**TRAPPC6B – Trafficking protein particle complex subunit 6B, Bos taurus**

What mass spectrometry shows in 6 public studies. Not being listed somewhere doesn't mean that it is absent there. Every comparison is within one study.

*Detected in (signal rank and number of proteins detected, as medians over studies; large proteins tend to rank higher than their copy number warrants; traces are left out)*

sperm	#1100 of 2100 (2 studies, 580 to 1700)
kidney	#2800 of 5200 (1 study)
myoblasts	#3000 of 4800 (1 study)
arcuate nucleus	#2900 of 4300 (1 study)

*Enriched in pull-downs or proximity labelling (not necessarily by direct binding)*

immunoprecipitates from bovine testis | anti-alpha4s pull-down vs OX8 control antibody pull-down | 8.3x (n=4)